LOC110261434 (Peptidase S1 domain-containing protein), Sus scrofa [A0A287BD64]

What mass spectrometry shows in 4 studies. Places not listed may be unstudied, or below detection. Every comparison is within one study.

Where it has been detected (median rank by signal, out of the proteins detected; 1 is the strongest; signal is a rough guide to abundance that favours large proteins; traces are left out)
- ileal contents	rank 28 of 270 (1 study)
- pancreas	rank 190 of 6000 (1 study)
- cecum	rank 1900 of 3500 (1 study)
- anterior pituitary cells	rank 4500 of 6400 (1 study)